## si:dkey-240h12.4, Death-associated protein kinase 2, Danio rerio [A0A8M9PBF2]

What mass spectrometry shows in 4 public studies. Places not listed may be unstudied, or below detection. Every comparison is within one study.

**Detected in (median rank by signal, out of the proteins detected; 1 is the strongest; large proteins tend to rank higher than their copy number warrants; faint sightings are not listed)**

• PAC2 cells; #2300 of 6400 (1 study)
• embryo; #3600 of 7700 (1 study)
• larva; #3600 of 6000 (1 study)
• larval trunk; #4000 of 5700 (1 study)

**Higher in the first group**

• zebrafish PAC2 embryonic cell line cultured cells; day 14 (stationary phase) vs day 8 (exponential phase): 1.7-fold (n=4)
• zebrafish PAC2 embryonic cell line cultured cells; day 28 (late stationary phase) vs day 4 (early exponential phase): 3.3-fold (n=3)
• zebrafish PAC2 embryonic cell line cultured cells; day 18 (early stationary phase) vs day 7 (mid-exponential phase): 2.2-fold (n=3)